## Proteins in MagNet bead-enriched extracellular vesicles from serum of human lymphoma patients (rows 1–266 of 800)

Extracellular vesicles were captured from serum of lymphoma patients on strong anion-exchange magnetic beads (MagNet), which bind negatively charged vesicle membranes and were then digested on the beads. Negatively charged plasma proteins bind as well, so the captured material mixes vesicles with abundant serum proteins.

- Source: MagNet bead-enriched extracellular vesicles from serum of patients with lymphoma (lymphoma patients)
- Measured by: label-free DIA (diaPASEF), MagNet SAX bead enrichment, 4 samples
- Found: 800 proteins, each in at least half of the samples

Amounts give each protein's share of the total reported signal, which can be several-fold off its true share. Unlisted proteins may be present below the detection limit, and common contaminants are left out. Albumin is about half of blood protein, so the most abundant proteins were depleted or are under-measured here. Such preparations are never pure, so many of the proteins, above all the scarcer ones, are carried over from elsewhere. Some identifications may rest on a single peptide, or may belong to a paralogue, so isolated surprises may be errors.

FN1 (Fibronectin): 62000 ppm; C4A (Complement C4-A): 43000 ppm; APOA1 (Apolipoprotein A-I): 40000 ppm; VTN (Vitronectin): 35000 ppm; TF (Serotransferrin): 33000 ppm; ITIH2 (Inter-alpha-trypsin inhibitor heavy chain H2): 32000 ppm; ALB (Albumin): 29000 ppm; P0DOX5 (Immunoglobulin gamma-1 heavy chain): 27000 ppm; APOC3 (Apolipoprotein C-III): 22000 ppm; A2M (Alpha-2-macroglobulin): 21000 ppm; F5 (Coagulation factor V): 19000 ppm; SERPING1 (Plasma protease C1 inhibitor): 19000 ppm; C3 (Complement C3): 18000 ppm; ITIH1 (Inter-alpha-trypsin inhibitor heavy chain H1): 18000 ppm; F2 (Prothrombin): 18000 ppm; SERPINA1 (Alpha-1-antitrypsin): 17000 ppm; HP (Haptoglobin): 16000 ppm; P0DOX7 (Immunoglobulin kappa light chain): 16000 ppm; ITIH3 (Inter-alpha-trypsin inhibitor heavy chain H3): 16000 ppm; LUM (Lumican): 14000 ppm; IGKC (Immunoglobulin kappa constant): 14000 ppm; IGHA1 (Immunoglobulin heavy constant alpha 1): 13000 ppm; IGHM (Immunoglobulin heavy constant mu): 13000 ppm.
APOB (Apolipoprotein B-100): 12000 ppm; CP (Ceruloplasmin): 11000 ppm; AGT (Angiotensinogen): 11000 ppm; P0DOX2 (Immunoglobulin alpha-2 heavy chain): 10000 ppm; APOA4 (Apolipoprotein A-IV): 10000 ppm; KNG1 (Kininogen-1): 10000 ppm; C4B (Complement C4-B): 10000 ppm; TTR (Transthyretin): 9800 ppm; C9 (Complement component C9): 9400 ppm; ORM1 (Alpha-1-acid glycoprotein 1): 9300 ppm; P0DOX8 (Immunoglobulin lambda-1 light chain): 8800 ppm; FGG (Fibrinogen gamma chain): 8700 ppm; IGHG2 (Immunoglobulin heavy constant gamma 2): 7800 ppm; AMBP (Protein AMBP): 7500 ppm; FGA (Fibrinogen alpha chain): 7200 ppm; CFH (Complement factor H): 6900 ppm; SRGN (Serglycin): 6900 ppm; IGLL1 (Immunoglobulin lambda-like polypeptide 1): 6700 ppm; IGHG4 (Immunoglobulin heavy constant gamma 4): 6500 ppm; FGB (Fibrinogen beta chain): 6400 ppm; HRG (Histidine-rich glycoprotein): 6300 ppm; ITIH4 (Inter-alpha-trypsin inhibitor heavy chain H4): 6300 ppm; VWF (von Willebrand factor): 6000 ppm.
SERPINC1 (Antithrombin-III): 5800 ppm; CLU (Clusterin): 5700 ppm; SERPIND1 (Heparin cofactor 2): 5600 ppm; RBP4 (Retinol-binding protein 4): 5500 ppm; AHSG (Alpha-2-HS-glycoprotein): 5400 ppm; HPX (Hemopexin): 5400 ppm; F9 (Coagulation factor IX): 5200 ppm; C4BPA (C4b-binding protein alpha chain): 5100 ppm; APOE (Apolipoprotein E): 4700 ppm; HABP2 (Factor VII-activating protease): 4300 ppm; SERPINF2 (Alpha-2-antiplasmin): 4200 ppm; ORM2 (Alpha-1-acid glycoprotein 2): 4100 ppm; IGLC3 (Immunoglobulin lambda constant 3): 4100 ppm; CPN2 (Carboxypeptidase N subunit 2): 4100 ppm; AZGP1 (Zinc-alpha-2-glycoprotein): 4000 ppm; PON1 (Serum paraoxonase/arylesterase 1): 4000 ppm; C5 (Complement C5): 4000 ppm; GSN (Gelsolin): 3700 ppm; PLG (Plasminogen): 3500 ppm; ECM1 (Extracellular matrix protein 1): 3400 ppm; SERPINA10 (Protein Z-dependent protease inhibitor): 3400 ppm; PROZ (Vitamin K-dependent protein Z): 3100 ppm; APOC2 (Apolipoprotein C-II): 3000 ppm.
APOF (Apolipoprotein F): 3000 ppm; SERPINA3 (Alpha-1-antichymotrypsin): 2800 ppm; GC (Vitamin D-binding protein): 2800 ppm; APOH (Beta-2-glycoprotein 1): 2700 ppm; LGALS3BP (Galectin-3-binding protein): 2700 ppm; HBB (Hemoglobin subunit beta): 2500 ppm; A1BG (Alpha-1B-glycoprotein): 2400 ppm; IGHG3 (Immunoglobulin heavy constant gamma 3): 2400 ppm; GP1BA (Platelet glycoprotein Ib alpha chain): 2300 ppm; IGKV1D-33/IGKV1-33 (Immunoglobulin kappa variable 1D-33): 2300 ppm; PROS1 (Vitamin K-dependent protein S): 2200 ppm; AFM (Afamin): 2200 ppm; C1S (Complement C1s subcomponent): 2200 ppm; MMRN1 (Multimerin-1): 2200 ppm; MVB12B (Multivesicular body subunit 12B): 2000 ppm; F10 (Coagulation factor X): 2000 ppm; C1R (Complement C1r subcomponent): 2000 ppm; APP (Amyloid-beta precursor protein): 1900 ppm; THBS1 (Thrombospondin-1): 1900 ppm; HBA1 (Hemoglobin subunit alpha): 1800 ppm; CFB (Complement factor B): 1800 ppm; IGFALS (Insulin-like growth factor-binding protein complex acid labile subunit): 1700 ppm; IGHV3-30/IGHV3-30-5 (Immunoglobulin heavy variable 3-30): 1700 ppm.
PROC (Vitamin K-dependent protein C): 1500 ppm; APOL1 (Apolipoprotein L1): 1500 ppm; APCS (Serum amyloid P-component): 1500 ppm; SPARC (SPARC): 1500 ppm; APOA2 (Apolipoprotein A-II): 1400 ppm; IGHV3-20 (Immunoglobulin heavy variable 3-20): 1300 ppm; CD44 (CD44 antigen): 1300 ppm; IGLV3-9 (Immunoglobulin lambda variable 3-9): 1300 ppm; IGKV2-28/IGKV2D-28 (Immunoglobulin kappa variable 2-28): 1200 ppm; PF4 (Platelet factor 4): 1200 ppm; GPX3 (Glutathione peroxidase 3): 1200 ppm; LBP (Lipopolysaccharide-binding protein): 1200 ppm; SERPINF1 (Pigment epithelium-derived factor): 1200 ppm; LTBP1 (Latent-transforming growth factor beta-binding protein 1): 1100 ppm; IGLV3-21 (Immunoglobulin lambda variable 3-21): 1100 ppm; IGLV3-25 (Immunoglobulin lambda variable 3-25): 1100 ppm; LRG1 (Leucine-rich alpha-2-glycoprotein): 1100 ppm; C1QC (Complement C1q subcomponent subunit C): 1100 ppm; TRIO (Triple functional domain protein): 1100 ppm; IGHV3-49 (Immunoglobulin heavy variable 3-49): 1100 ppm; APOD (Apolipoprotein D): 1000 ppm; IGKV3-7 (Probable non-functional immunoglobulin kappa variable 3-7): 1000 ppm; F13A1 (Coagulation factor XIII A chain): 1000 ppm.
SELENOP (Selenoprotein P): 1000 ppm; APOC1 (Apolipoprotein C-I): 900 ppm; NID1 (Nidogen-1): 820 ppm; C2 (Complement C2): 820 ppm; C1QB (Complement C1q subcomponent subunit B): 810 ppm; TNC (Tenascin): 790 ppm; PZP (Pregnancy zone protein): 790 ppm; NRP1 (Neuropilin-1): 690 ppm; HPR (Haptoglobin-related protein): 680 ppm; RPRD1B (Regulation of nuclear pre-mRNA domain-containing protein 1B): 680 ppm; SPP2 (Secreted phosphoprotein 24): 680 ppm; HSP90B1 (Endoplasmin): 650 ppm; IGKV3D-15 (Immunoglobulin kappa variable 3D-15): 630 ppm; IGKV4-1 (Immunoglobulin kappa variable 4-1): 630 ppm; CFI (Complement factor I): 620 ppm; C4BPB (C4b-binding protein beta chain): 610 ppm; TGFBI (Transforming growth factor-beta-induced protein ig-h3): 610 ppm; CRP (C-reactive protein): 610 ppm; CPN1 (Carboxypeptidase N catalytic chain): 600 ppm; IGKV3-20 (Immunoglobulin kappa variable 3-20): 600 ppm; C7 (Complement component C7): 570 ppm; FGFR1 (Fibroblast growth factor receptor 1): 570 ppm; HSPA5 (Endoplasmic reticulum chaperone BiP): 560 ppm.
PLTP (Phospholipid transfer protein): 560 ppm; IGHV3-7 (Immunoglobulin heavy variable 3-7): 540 ppm; IGLV3-10 (Immunoglobulin lambda variable 3-10): 540 ppm; IGHV5-51 (Immunoglobulin heavy variable 5-51): 530 ppm; CSF1R (Macrophage colony-stimulating factor 1 receptor): 530 ppm; PRG4 (Proteoglycan 4): 530 ppm; SAA1 (Serum amyloid A-1 protein): 520 ppm; SERPINA4 (Kallistatin): 520 ppm; C6 (Complement component C6): 510 ppm; PGLYRP2 (N-acetylmuramoyl-L-alanine amidase): 490 ppm; C8B (Complement component C8 beta chain): 490 ppm; F8 (Coagulation factor VIII): 480 ppm; SAA4 (Serum amyloid A-4 protein): 480 ppm; IGHV3-64D (Immunoglobulin heavy variable 3-64D): 460 ppm; TNXB (Tenascin-X): 450 ppm; BTD (Biotinidase): 430 ppm; PCSK9 (Proprotein convertase subtilisin/kexin type 9): 420 ppm; IGLV1-47 (Immunoglobulin lambda variable 1-47): 420 ppm; SERPINA6 (Corticosteroid-binding globulin): 410 ppm; KLKB1 (Plasma kallikrein): 410 ppm; PPBP (Platelet basic protein): 400 ppm; CFHR1 (Complement factor H-related protein 1): 390 ppm; IGKV2D-29 (Immunoglobulin kappa variable 2D-29): 380 ppm.
THBS4 (Thrombospondin-4): 380 ppm; IGKV1-12/IGKV1D-12 (Immunoglobulin kappa variable 1-12): 380 ppm; IGLV3-19 (Immunoglobulin lambda variable 3-19): 380 ppm; F7 (Coagulation factor VII): 380 ppm; C8G (Complement component C8 gamma chain): 380 ppm; TUBA4A (Tubulin alpha-4A chain): 370 ppm; NCAM1 (Neural cell adhesion molecule 1): 370 ppm; CALU (Calumenin): 360 ppm; IGKV3D-11/IGKV3-11 (Immunoglobulin kappa variable 3D-11): 340 ppm; IGHV2-5 (Immunoglobulin heavy variable 2-5): 340 ppm; GP6 (Platelet glycoprotein VI): 320 ppm; SELL (L-selectin): 310 ppm; IGKV1-39/IGKV1D-39 (Immunoglobulin kappa variable 1-39): 300 ppm; IGLV2-18 (Immunoglobulin lambda variable 2-18): 300 ppm; CD14 (Monocyte differentiation antigen CD14): 290 ppm; C1QA (Complement C1q subcomponent subunit A): 280 ppm; F13B (Coagulation factor XIII B chain): 270 ppm; IGLV1-51 (Immunoglobulin lambda variable 1-51): 260 ppm; SPARCL1 (SPARC-like protein 1): 260 ppm; JCHAIN (Immunoglobulin J chain): 260 ppm; RELN (Reelin): 250 ppm; CPB2 (Carboxypeptidase B2): 250 ppm; PTPRG (Receptor-type tyrosine-protein phosphatase gamma): 240 ppm.
IGKV1-5 (Immunoglobulin kappa variable 1-5): 240 ppm; IGHV3-15 (Immunoglobulin heavy variable 3-15): 240 ppm; SOD3 (Extracellular superoxide dismutase [Cu-Zn]): 240 ppm; FBLN1 (Fibulin-1): 230 ppm; SSC5D (Soluble scavenger receptor cysteine-rich domain-containing protein SSC5D): 230 ppm; IGHV5-10-1 (Immunoglobulin heavy variable 5-10-1): 230 ppm; FGL1 (Fibrinogen-like protein 1): 230 ppm; SAA2 (Serum amyloid A-2 protein): 230 ppm; IGLV3-1 (Immunoglobulin lambda variable 3-1): 230 ppm; APOC4 (Apolipoprotein C-IV): 230 ppm; PI16 (Peptidase inhibitor 16): 220 ppm; P4HB (Protein disulfide-isomerase): 220 ppm; SDC1 (Syndecan-1): 210 ppm; H4C1 (Histone H4): 210 ppm; PTPRJ (Receptor-type tyrosine-protein phosphatase eta): 210 ppm; MASP1 (Mannan-binding lectin serine protease 1): 210 ppm; GOLM1 (Golgi membrane protein 1): 200 ppm; IGKV1-8 (Immunoglobulin kappa variable 1-8): 200 ppm; SHBG (Sex hormone-binding globulin): 200 ppm; H2AC4/H2AC11/H2AC7/… (Histone H2A type 1-B/E): 200 ppm; C8A (Complement component C8 alpha chain): 190 ppm; ACTB (Actin, cytoplasmic 1): 190 ppm; PTGDS (Prostaglandin-H2 D-isomerase): 190 ppm.
IGHV3-74 (Immunoglobulin heavy variable 3-74): 190 ppm; C1RL (Complement C1r subcomponent-like protein): 180 ppm; LCAT (Phosphatidylcholine-sterol acyltransferase): 180 ppm; IGHD (Immunoglobulin heavy constant delta): 180 ppm; MGP (Matrix Gla protein): 180 ppm; ASPN (Asporin): 170 ppm; HGFAC (Hepatocyte growth factor activator serine protease): 170 ppm; IGLV7-43 (Immunoglobulin lambda variable 7-43): 160 ppm; CFP (Properdin): 160 ppm; TXNDC15 (Thioredoxin domain-containing protein 15): 160 ppm; VCAM1 (Vascular cell adhesion protein 1): 160 ppm; IGKV1-16 (Immunoglobulin kappa variable 1-16): 160 ppm; PSAP (Prosaposin): 160 ppm; IGHV1-69D (Immunoglobulin heavy variable 1-69D): 150 ppm; FLT4 (Vascular endothelial growth factor receptor 3): 150 ppm; NRP2 (Neuropilin-2): 150 ppm; PRKCSH (Glucosidase 2 subunit beta): 150 ppm; FCN3 (Ficolin-3): 150 ppm; F12 (Coagulation factor XII): 150 ppm; GPLD1 (Phosphatidylinositol-glycan-specific phospholipase D): 150 ppm; IGFBP1 (Insulin-like growth factor-binding protein 1): 150 ppm; IGHV3-73 (Immunoglobulin heavy variable 3-73): 150 ppm; IGLV5-45 (Immunoglobulin lambda variable 5-45): 140 ppm.
IGHV1-18 (Immunoglobulin heavy variable 1-18): 140 ppm; QSOX1 (Sulfhydryl oxidase 1): 140 ppm; RPLP1 (Large ribosomal subunit protein P1): 140 ppm; ADGRF5 (Adhesion G protein-coupled receptor F5): 140 ppm; CD248 (Endosialin): 140 ppm; VCAN (Versican core protein): 140 ppm; LYZ (Lysozyme C): 130 ppm; CTSD (Cathepsin D): 130 ppm; CSF1 (Macrophage colony-stimulating factor 1): 130 ppm; HSP90AA1 (Heat shock protein HSP 90-alpha): 130 ppm; SDC4 (Syndecan-4): 120 ppm; RTN4RL2 (Reticulon-4 receptor-like 2): 120 ppm; COL6A1 (Collagen alpha-1(VI) chain): 120 ppm; HSPA8 (Heat shock cognate 71 kDa protein): 120 ppm; NID2 (Nidogen-2): 120 ppm; COL6A3 (Collagen alpha-3(VI) chain): 110 ppm; IGLV9-49 (Immunoglobulin lambda variable 9-49): 110 ppm; ICAM2 (Intercellular adhesion molecule 2): 110 ppm; CTTN (Src substrate cortactin): 110 ppm, detected in 3 of 4; CHL1 (Neural cell adhesion molecule L1-like protein): 110 ppm; HSPG2 (Basement membrane-specific heparan sulfate proteoglycan core protein): 110 ppm; COL18A1 (Collagen alpha-1(XVIII) chain): 110 ppm; CTSG (Cathepsin G): 110 ppm.
PLXDC2 (Plexin domain-containing protein 2): 110 ppm; IGHV3-38 (Probable non-functional immunoglobulin heavy variable 3-38): 110 ppm; PDIA4 (Protein disulfide-isomerase A4): 110 ppm; CD5L (CD5 antigen-like): 110 ppm; MINPP1 (Multiple inositol polyphosphate phosphatase 1): 110 ppm; EMILIN1 (EMILIN-1): 110 ppm; SPP1 (Osteopontin): 110 ppm; ATRN (Attractin): 110 ppm; MASP2 (Mannan-binding lectin serine protease 2): 100 ppm; IGLV1-36 (Immunoglobulin lambda variable 1-36): 100 ppm; CHGA (Chromogranin-A): 100 ppm; IGHV4-34 (Immunoglobulin heavy variable 4-34): 99 ppm; ADGRG6 (Adhesion G-protein coupled receptor G6): 96 ppm, detected in 3 of 4.

Fibronectin, complement C4, apolipoprotein A-I, vitronectin and inter-alpha-trypsin inhibitor chains lead the list, together with coagulation factors V and II. Fibrinogen chains rank further down. Membrane proteins such as CD44 and syndecan-1 are detected much further down, so the list reflects abundant plasma proteins more than pure vesicles.